SPEN (Msx2-interacting protein) in Homo sapiens (entries 1 to 299 of 598)

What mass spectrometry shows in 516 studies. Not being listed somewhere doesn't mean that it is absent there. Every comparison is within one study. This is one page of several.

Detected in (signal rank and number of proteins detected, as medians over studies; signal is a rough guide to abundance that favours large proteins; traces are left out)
cortical plate; no. 66 of 2600 (1 study)
ventricular zone; no. 80 of 2600 (1 study)
stool; no. 76 of 370 (1 study)
KBM-7 cells; no. 380 of 7500 (1 study)
OCI-Ly1 cells; no. 400 of 7900 (1 study)
K029A cells; no. 360 of 6600 (1 study)
D283 Med cells; no. 450 of 9600 (1 study)
NCI-H929 cells; no. 520 of 8500 (1 study)
JJN-3 cells; no. 510 of 8400 (1 study)
LM2 cells; no. 520 of 7400 (1 study)
RC-K8 cells; no. 540 of 7800 (1 study)
NALM-6 cells; no. 640 of 8100 (1 study)
B cells; no. 610 of 4900 (2 studies, 340 to 870)
iPSC-derived neural cells; no. 810 of 8300 (1 study)
BT40 cells; no. 690 of 4600 (1 study)
fibroblasts (Homo sapiens with Human betaherpesvirus 5); no. 850 of 6900 (1 study)
1321N1 cells; no. 1100 of 11000 (1 study)
Flp-In 293 cells; no. 1000 of 7700 (1 study)
293T cells; no. 1000 of 7600 (1 study)
HFFF-TERT fibroblasts (Homo sapiens with Human betaherpesvirus 5); no. 1000 of 7000 (2 studies, 740 to 1300)
293T cells (Homo sapiens with Severe acute respiratory syndrome coronavirus 2); no. 1000 of 7600 (1 study)
T2 cells; no. 840 of 4700 (1 study)
IMR-32 cells; no. 730 of 3200 (1 study)
T-ALL cells; no. 1100 of 7500 (1 study)
Flp-In T-REx 293 cells; no. 1200 of 8300 (1 study)
blastocyst; no. 1000 of 5800 (1 study)
embryoid bodies; no. 1100 of 7200 (1 study)
cultured breast cell line; no. 1100 of 6900 (1 study)
BT-20 cells; no. 1200 of 8100 (1 study)
fibroblasts (Homo sapiens with Murine respirovirus); no. 1300 of 7300 (1 study)
cervical squamous cell carcinoma cells; no. 1200 of 6300 (1 study)
SK-MEL-28 cells; no. 1600 of 11000 (1 study)
embryonic stem cells; no. 1400 of 8000 (4 studies, 940 to 1800)
MEL202 R625G-DEG cells; no. 1500 of 7900 (1 study)
fibroblasts; no. 1400 of 7000 (4 studies, 460 to 2100)
Huh7 cells (Homo sapiens with Severe acute respiratory syndrome coronavirus 2); no. 1500 of 7600 (1 study)
N/TERT-1 keratinocytes; no. 1500 of 6900 (1 study)
TIG-3 cells; no. 1500 of 6700 (1 study)
iPSC-derived neuronal cells; no. 1600 of 7600 (1 study)
ARPE-19 cells; no. 1700 of 8300 (1 study)
TEX cells; no. 1500 of 6800 (1 study)
SKOV3-IP1 cells; no. 1500 of 6300 (1 study)
MD55A3 cells; no. 1700 of 7700 (1 study)
LS180 cells; no. 2000 of 11000 (1 study)
Huh7 cells (Homo sapiens with MERS coronavirus); no. 1600 of 6900 (1 study)
SUM159PT cells; no. 1700 of 6800 (2 studies, 800 to 2500)
bone marrow mesenchymal stromal cells; no. 1500 of 5800 (1 study)
foreskin fibroblasts; no. 1700 of 7200 (1 study)
SK-MEL-239 cells; no. 1400 of 4700 (1 study)
KYSE-270 cells; no. 1900 of 8300 (1 study)
OCI-AML3 cells; no. 1500 of 5200 (2 studies, 1300 to 1700)
HEK293T cells; no. 1600 of 5800 (31 studies, middle half 970 to 2500)
SCC-25 cells; no. 1200 of 3300 (1 study)
HFFF2 cells (Homo sapiens with Human betaherpesvirus 5); no. 1800 of 6800 (1 study)
HT-1080 cells; no. 2000 of 8500 (2 studies, 1700 to 2300)
SNU-C5 cells (Homo sapiens with Escherichia coli); no. 2100 of 9100 (1 study)
synovial fibroblasts; no. 1800 of 6000 (1 study)
1BR3-hTERT cells; no. 2000 of 7400 (1 study)
HFFF-TERT fibroblasts; no. 1900 of 6900 (2 studies, 1200 to 2600)
Caco-2 cells; no. 2000 of 7100 (2 studies, 1200 to 2700)
HEK293 cells; no. 1900 of 7000 (34 studies, middle half 1300 to 2700)
renal proximal tubular epithelial cells; no. 2000 of 7500 (1 study)
SNU-C5 cells; no. 2100 of 8000 (1 study)
HL-60 cells; no. 1800 of 5700 (3 studies, 890 to 2700)
SK-N-BE(2) cells (Homo sapiens with Human alphaherpesvirus 3); no. 1800 of 5600 (1 study)
HSC-6 cells; no. 1300 of 3200 (1 study)
mammary xenograft tumor (Homo sapiens with Mus musculus); no. 2100 of 8100 (1 study)
MOLT-4 cells; no. 1800 of 5600 (2 studies, 1000 to 2600)
renal proximal tubular epithelial cells (Homo sapiens with BK polyomavirus); no. 2100 of 7500 (1 study)
iPSC-derived astrocytes (Homo sapiens with JC polyomavirus); no. 2100 of 7600 (1 study)
MAST109 cells; no. 2300 of 8700 (1 study)
tumor; no. 1900 of 6200 (1 study)
VCaP cells; no. 2100 of 7100 (1 study)
UT-7 cells; no. 1900 of 5900 (1 study)
CD34+ hematopoietic stem/progenitor cells; no. 2100 of 7000 (1 study)
HFFF-TERT fibroblasts (Homo sapiens with Vaccinia virus); no. 2100 of 6900 (2 studies, 1200 to 2900)
kidney tubular epithelial cells; no. 2400 of 9200 (1 study)
MDA-MB-468 cells; no. 2300 of 8800 (2 studies, 1400 to 3200)
HEK293 Flp-In cells; no. 2300 of 8400 (1 study)
cultured cancer cells; no. 2300 of 8300 (1 study)
ovarian clear cell carcinoma cells; no. 2000 of 6100 (1 study)
LPS141 cells; no. 2100 of 6600 (1 study)
urothelial cells; no. 2200 of 7500 (1 study)
A549-ACE2 cells; no. 1900 of 5700 (3 studies, 1900 to 3000)
SK-N-BE(2) cells; no. 1900 of 5600 (1 study)
mesenchymal stem cells; no. 2100 of 6900 (2 studies, 1400 to 2900)
AsPC-1 cells; no. 2100 of 6700 (1 study)
THP-1 macrophages (Homo sapiens with Vaccinia virus); no. 2200 of 7200 (1 study)
A549-ACE2 cells (Homo sapiens with Severe acute respiratory syndrome coronavirus 2); no. 1900 of 5700 (3 studies, 1800 to 2800)
SU.86.86 cells; no. 2300 of 7900 (1 study)
Mast97 cells; no. 2400 of 8700 (1 study)
EOL-1 cells; no. 2000 of 5900 (1 study)
urothelial cells (Homo sapiens with BK polyomavirus); no. 2300 of 7500 (1 study)
medulloblastoma tumor; no. 2400 of 8300 (1 study)
PLB-985 cells; no. 2000 of 5900 (1 study)
TT cells; no. 2400 of 8100 (1 study)
U937 cells; no. 2000 of 5800 (5 studies, 1300 to 3000)
RS4;11 cells; no. 2000 of 5800 (1 study)
bone marrow plasma cells; no. 2100 of 5900 (1 study)
HPAC cells; no. 2100 of 6100 (1 study)
HAP1 cells; no. 2300 of 7100 (9 studies, middle half 2200 to 3800)
KM12L4a cells; no. 2000 of 5600 (1 study)
HepAD38 cells; no. 1800 of 4400 (1 study)
A549 cells (Homo sapiens with Simian adenovirus Y25 with Severe acute respiratory syndrome coronavirus 2); no. 2200 of 6400 (1 study)
NB4 cells; no. 2100 of 6000 (1 study)
KCNR cells; no. 2600 of 8700 (1 study)
HFFF-TERT fibroblasts (Homo sapiens with human cytomegalovirus); no. 2100 of 5800 (1 study)
ML-2 cells; no. 2100 of 5800 (1 study)
HEL92.1.7 cells; no. 2200 of 5800 (1 study)
Mono-Mac-6 cells; no. 2200 of 6000 (1 study)
peripheral blood mononuclear cells; no. 2100 of 5500 (2 studies, 1600 to 2700)
T-REx-293 cells; no. 2400 of 7100 (2 studies, 1600 to 3200)
RKO cells; no. 2400 of 7000 (5 studies, 1200 to 2600)
acute myeloid leukemia cells; no. 1900 of 4300 (1 study)
A673 cells; no. 2200 of 5900 (2 studies, 1600 to 2900)
glioma stem cells; no. 2700 of 8500 (2 studies, 1800 to 3500)
medulloblastoma; no. 2600 of 7700 (2 studies, 2300 to 2800)
KG-1a cells; no. 2300 of 6000 (1 study)
Hs 578T cells; no. 2200 of 5600 (2 studies, 1700 to 2700)
MM.1S cells; no. 2500 of 6900 (4 studies, 650 to 2800)
HaCaT cells (Homo sapiens with Human alphaherpesvirus 1); no. 2300 of 5800 (1 study)
SD-1 cells; no. 2300 of 5700 (1 study)
KG-1 cells; no. 2300 of 6000 (1 study)
MM6 cells; no. 2300 of 5900 (1 study)
Jurkat cells; no. 2400 of 6500 (9 studies, middle half 1800 to 3600)
SEM cells; no. 2700 of 8100 (1 study)
cancer cell lines; no. 2500 of 6900 (2 studies, 970 to 4100)
SET-2 cells; no. 2400 of 5900 (1 study)
PL-21 cells; no. 2300 of 5700 (1 study)
OCI-AML5 cells; no. 2400 of 5900 (1 study)
U2OS cells; no. 2700 of 7400 (7 studies, 1300 to 5100)
SIG-M5 cells; no. 2400 of 5800 (1 study)
ME-1 cells; no. 2400 of 5800 (1 study)
Caco-2 cells (Homo sapiens with Severe acute respiratory syndrome coronavirus 2); no. 2700 of 7400 (1 study)
LM3 cells; no. 2300 of 5300 (1 study)
Kasumi-1 cells; no. 2100 of 4500 (3 studies, 1600 to 2300)
DAOY cells; no. 2400 of 5900 (2 studies, 1900 to 2900)
THP-1 macrophages; no. 2500 of 6300 (2 studies, 2000 to 3000)
HaCaT cells; no. 2900 of 8400 (3 studies, 2300 to 4900)
EBC-1 cells; no. 2700 of 7100 (1 study)
glioblastoma cells; no. 2400 of 5400 (2 studies, 1600 to 3100)
K562 cells; no. 2700 of 6900 (16 studies, middle half 2000 to 3200)
DKFZ-BT40 cells; no. 2400 of 5600 (1 study)
pancreatic cancer cells; no. 2600 of 6300 (3 studies, 1200 to 3100)
Merkel cell carcinoma xenograft tumor (Homo sapiens with Mus musculus); no. 3300 of 11000 (1 study)
A549 cells; no. 2800 of 7200 (13 studies, middle half 2300 to 3700)
iPSC-derived microglia; no. 2600 of 6500 (1 study)
colon organoids; no. 2800 of 7500 (1 study)
CD4+ T cells; no. 2900 of 7700 (2 studies, 1700 to 4100)
HFFF2 cells; no. 2700 of 6700 (1 study)
esophagus; no. 2300 of 4600 (2 studies, 700 to 3800)
HEK293T cells (Homo sapiens with Severe acute respiratory syndrome coronavirus 2); no. 2400 of 5200 (1 study)
MIA PaCa-2 cells; no. 2600 of 6100 (6 studies, 1300 to 3700)
Calu-3 cells (Homo sapiens with Severe acute respiratory syndrome coronavirus 2); no. 2900 of 7400 (3 studies, 2600 to 4200)
NCI-H1568 cells; no. 2900 of 7200 (1 study)
SW1990 cells; no. 2800 of 7000 (1 study)
myoblasts; no. 2000 of 3400 (1 study)
OV231 cells; no. 2900 of 7200 (1 study)
fibroblasts (Homo sapiens with human cytomegalovirus); no. 2800 of 6600 (1 study)
THP-1 cells; no. 2600 of 6000 (6 studies, 1100 to 4000)
BT-549 cells; no. 2900 of 7200 (2 studies, 2400 to 3400)
induced neurons; no. 3000 of 7600 (3 studies, 2000 to 4900)
iPSC-derived cardioids; no. 2300 of 4600 (1 study)
Ewing sarcoma cells; no. 3000 of 7300 (1 study)
skin fibroblasts; no. 2800 of 6700 (2 studies, 450 to 5200)
DKFZ-BT66 cells; no. 2600 of 5700 (1 study)
breast tumor; no. 2400 of 4900 (1 study)
A549 cells (Homo sapiens with Influenza A virus); no. 3200 of 8600 (3 studies, 1300 to 3800)
naive pluripotent stem cells; no. 2300 of 4300 (1 study)
Huh7 cells (Homo sapiens with SARS coronavirus); no. 2800 of 6500 (1 study)
HCT116 cells; no. 2900 of 6700 (18 studies, middle half 1900 to 3400)
Panc 10.05 cells; no. 2600 of 5500 (1 study)
colon goblet cells; no. 2900 of 6800 (1 study)
KM12 cells; no. 2900 of 6700 (1 study)
NB1 cells; no. 3200 of 8300 (2 studies, 1400 to 5100)
Huh7 cells; no. 3100 of 7400 (7 studies, 1500 to 5900)
A549-ACE2 cells (Homo sapiens with Severe acute respiratory syndrome-related coronavirus); no. 2700 of 5700 (1 study)
Calu-3 cells; no. 3100 of 7400 (2 studies, 2300 to 4000)
pancreatic neuroendocrine neoplasm; no. 3100 of 7000 (1 study)
HMy2.C1R cells; no. 3200 of 7700 (1 study)
Burkitt lymphoma tumor; no. 2600 of 4900 (1 study)
451Lu cells; no. 2300 of 4000 (1 study)
LS1034 cells; no. 3300 of 7900 (1 study)
MCF7 cells; no. 3100 of 7000 (12 studies, middle half 1500 to 4300)
colorectal cancer organoids; no. 2900 of 6200 (1 study)
A549 cells (Homo sapiens with Human adenovirus C serotype 5); no. 2800 of 5600 (1 study)
lentoid bodies; no. 3500 of 8700 (1 study)
bronchial epithelial cells; no. 2800 of 5500 (1 study)
gastric cancer cell lines; no. 3300 of 7500 (1 study)
SKM-1 cells; no. 2900 of 6000 (1 study)
QBI-293 cells; no. 3200 of 7000 (1 study)
bronchial epithelial cells (Homo sapiens with Severe acute respiratory syndrome coronavirus 2); no. 2800 of 5400 (1 study)
U1 cells (Homo sapiens with Human immunodeficiency virus 1); no. 3100 of 6400 (1 study)
bronchial epithelial cells (Homo sapiens with Severe acute respiratory syndrome-related coronavirus); no. 2800 of 5400 (1 study)
Ramos cells; no. 3200 of 6700 (2 studies, 2200 to 4200)
MV4-11 cells; no. 3100 of 6300 (4 studies, 2200 to 4200)
143B cells; no. 2600 of 4500 (1 study)
RPMI-8226 cells; no. 3100 of 6200 (2 studies, 2200 to 3900)
A375 cells; no. 3200 of 6500 (8 studies, middle half 2000 to 3600)
SW480 cells; no. 3400 of 7400 (6 studies, 1800 to 5100)
transplanted colon organoids; no. 3300 of 6700 (1 study)
ERα-CALUX cells; no. 2700 of 4700 (1 study)
MDA-MB-231 cells; no. 3200 of 6600 (11 studies, middle half 2400 to 3900)
iPSC-derived retinal pigment epithelium; no. 3500 of 7600 (1 study)
OVCAR-3 cells; no. 3700 of 8700 (2 studies, 3200 to 4300)
H1299 cells; no. 3500 of 7500 (2 studies, 2300 to 4700)
valve interstitial cells; no. 3500 of 7600 (1 study)
hepatocyte spheroids; no. 2400 of 3700 (1 study)
MOLM-13 cells; no. 3600 of 7600 (2 studies, 2400 to 4700)
JeKo-1 cells; no. 3100 of 5500 (1 study)
PEO1 cells; no. 3300 of 6300 (1 study)
patient-derived glioblastoma cells; no. 2600 of 4100 (1 study)
osteosarcoma cells; no. 3500 of 7100 (1 study)
prostate cancer cells; no. 4100 of 9600 (1 study)
skin tumor; no. 3300 of 6500 (1 study)
HT-29 cells; no. 3800 of 8300 (4 studies, 1000 to 4400)
SH-SY5Y cells; no. 3600 of 7500 (11 studies, middle half 2100 to 4300)
LP-1 cells; no. 3800 of 8100 (1 study)
PANC-1 cells; no. 3500 of 7200 (4 studies, 2700 to 5000)
OPM-2 cells; no. 3800 of 8100 (1 study)
A-498 cells; no. 3600 of 7400 (1 study)
vertebra bone marrow; no. 3100 of 5400 (1 study)
HepG2 cells; no. 3700 of 7800 (9 studies, middle half 3400 to 5200)
KMS-34 cells; no. 2900 of 4700 (1 study)
lung; no. 4200 of 9800 (2 studies, 4100 to 4300)
trophectoderm-like cells; no. 3900 of 8600 (1 study)
iPSC-derived cardiomyocytes; no. 4400 of 11000 (1 study)
AML cells; no. 3300 of 6000 (3 studies, 1100 to 3400)
breast; no. 3300 of 5900 (1 study)
induced pluripotent stem cells; no. 3800 of 7800 (11 studies, middle half 2600 to 4200)
HUVEC-CS cells; no. 3300 of 5900 (1 study)
neural progenitor cells; no. 3700 of 7300 (3 studies, 3400 to 4500)
CD8+ CAR-T cells; no. 3400 of 6400 (1 study)
BeWo b30 cells; no. 2700 of 4000 (1 study)
proximal tubular epithelial cells; no. 3400 of 6400 (1 study)
GAMG cells; no. 3600 of 7000 (2 studies, 2800 to 4500)
peripheral blood leukemia cells; no. 3200 of 5600 (2 studies, 3100 to 3400)
neurons; no. 3300 of 5800 (1 study)
COR-L24 cells; no. 4000 of 8500 (1 study)
cerebral organoids; no. 3700 of 7200 (4 studies, 1800 to 4200)
T24 cells; no. 3800 of 7700 (2 studies, 3100 to 4600)
LNCaP AI cells; no. 3600 of 6700 (1 study)
HCT-15 cells; no. 3400 of 5900 (2 studies, 3100 to 3600)
A549 cells (Homo sapiens with Influenza B virus); no. 3200 of 5300 (1 study)
skin-derived mast cells; no. 2800 of 4100 (1 study)
A549-hACE2 cells (Homo sapiens with Severe acute respiratory syndrome coronavirus 2); no. 3700 of 6700 (1 study)
OE33 cells; no. 3300 of 5500 (1 study)
colon cancer cells; no. 3500 of 6100 (1 study)
Ishikawa cells; no. 3700 of 6800 (1 study)
double-positive cells; no. 3400 of 5800 (1 study)
pericytes (Homo sapiens with Severe acute respiratory syndrome coronavirus 2); no. 3700 of 6500 (1 study)
peripheral blood AML blasts; no. 3400 of 5500 (1 study)
A549-hACE2 cells; no. 3700 of 6700 (1 study)
WM239A cells; no. 3900 of 7200 (1 study)
liver; no. 3800 of 7000 (3 studies, 3300 to 5000)
MEG-01 cells; no. 3900 of 7300 (2 studies, 3000 to 4900)
ovarian tumor; no. 3800 of 6800 (2 studies, 3700 to 3900)
KM12C cells; no. 3800 of 6800 (1 study)
pericytes (Homo sapiens with Human immunodeficiency virus 1 with Severe acute respiratory syndrome coronavirus 2); no. 3700 of 6500 (1 study)
A431 cells; no. 4100 of 8000 (2 studies, 2700 to 5500)
OVCAR-8 cells; no. 3800 of 6600 (1 study)
Ewing sarcoma xenograft tumors (Homo sapiens with Mus musculus); no. 3500 of 5600 (1 study)
retinal pigment epithelium; no. 4000 of 7100 (1 study)
OCI-AML2 cells; no. 3700 of 6100 (1 study)
hTERT RPE-1 cells; no. 4200 of 7800 (2 studies, 2700 to 5700)
naive T cells; no. 3500 of 5400 (1 study)
bone marrow mesenchymal stem cells; no. 4000 of 7100 (1 study)
giant cell tumor of bone cells; no. 4000 of 7000 (1 study)
KM12SM cells; no. 3900 of 6700 (1 study)
HEL cells; no. 3600 of 5500 (1 study)
PSN1 cells; no. 4500 of 8900 (1 study)
pericytes; no. 3900 of 6500 (1 study)
hESC-derived organoids; no. 4100 of 7200 (1 study)
cortical organoids; no. 3800 of 6100 (1 study)
SW1463 cells; no. 4500 of 8600 (1 study)
MFM223 and MDA-MB-231 cells; no. 4100 of 6900 (1 study)
VL-17A cells; no. 3900 of 6100 (1 study)
memory T cells; no. 3700 of 5500 (1 study)
iPSC-derived neurons; no. 4500 of 8100 (3 studies, 3600 to 5600)
prostate cancer organoids; no. 4200 of 7100 (1 study)
osteoblasts; no. 4200 of 7100 (1 study)
pancreas; no. 4000 of 6200 (1 study)
dermal fibroblasts; no. 4000 of 6300 (2 studies, 2500 to 5500)
pelvis bone marrow; no. 3800 of 5500 (1 study)
PC-3 cells; no. 4400 of 7600 (3 studies, 2900 to 5100)
H460 cells; no. 4100 of 6500 (1 study)
BE(2)-C cells; no. 4400 of 7400 (1 study)
A375R cells; no. 3900 of 5600 (1 study)
U-87 MG cells; no. 4600 of 7900 (2 studies, 3400 to 5700)
DLD-1 cells; no. 4900 of 8900 (3 studies, 3500 to 6000)
testis; no. 3900 of 5700 (1 study)
MCF7 and T47D cells; no. 4500 of 7400 (1 study)
SW620 cells; no. 4300 of 6800 (3 studies, 1900 to 4400)
tumor pericytes; no. 3900 of 5600 (1 study)
HMC3 cells; no. 4700 of 8100 (2 studies, 4500 to 4800)
iPSC-derived cardiac cells; no. 4300 of 6800 (1 study)
dermal microvascular endothelial cells; no. 4300 of 6700 (2 studies, 4000 to 4600)
enteroids; no. 4200 of 6300 (1 study)
MCF10A cells; no. 4500 of 7200 (3 studies, 3000 to 5200)